NUDCD2 CS domain-containing protein, Gallus gallus

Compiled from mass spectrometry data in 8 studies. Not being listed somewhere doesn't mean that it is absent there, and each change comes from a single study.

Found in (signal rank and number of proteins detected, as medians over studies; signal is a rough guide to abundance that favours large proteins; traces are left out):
  bursa of Fabricius (Gallus gallus with Reticuloendotheliosis virus): rank 1300 of 5600 (1 study)
  brain: rank 2200 of 6300 (1 study)
  liver: rank 2100 of 5300 (1 study)
  DT40 cells: rank 2300 of 5100 (2 studies, 2200 to 2500)
  midbrain: rank 2900 of 5800 (1 study)
  chondrogenic micromass culture: rank 3700 of 5900 (1 study)

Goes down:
  day 15 vs day 1 of chondrogenic culture — chondrogenic micromass cultures from chicken embryonic limb bud chondroprogenitor cells — quantified only in Day 1 (n=3)
  day 6 vs day 1 of chondrogenic culture — chondrogenic micromass cultures from chicken embryonic limb bud chondroprogenitor cells — quantified only in Day 1 (n=3)

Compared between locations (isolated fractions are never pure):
  migrasomes (collagen) vs cell body — Gallus gallus embryo cells — 1.5× lower (n=3)
  migrasomes (trypsin) vs cell body — Gallus gallus embryo cells — 1.5× lower (n=2)